## Brwd1, Bromodomain and WD repeat-containing protein 1, Rattus norvegicus

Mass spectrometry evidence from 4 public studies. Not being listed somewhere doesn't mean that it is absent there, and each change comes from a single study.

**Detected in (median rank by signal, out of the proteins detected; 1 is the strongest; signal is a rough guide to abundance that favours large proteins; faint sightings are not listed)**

cultured neuronal cells; #3400 of 6300 (1 study)
heart primordium; #3900 of 7200 (1 study)

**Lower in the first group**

rat INS-1E insulinoma cells; thapsigargin 200 nM (24 h) vs untreated: 1.4× (n=2)

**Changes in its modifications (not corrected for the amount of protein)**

S1608 and/or S1610 phosphorylation (D4AAI9): differentiated rat L6 myotubes; hyperosmotic stress vs untreated: 2.4× higher (n=3)
S1808 and/or S1810 phosphorylation (D4AAI9): differentiated rat L6 myotubes; hyperosmotic stress vs untreated: 2.4× lower (n=3)
S1890 phosphorylation (D4AAI9): differentiated rat L6 myotubes; hyperosmotic stress vs untreated: 1.9× lower (n=3)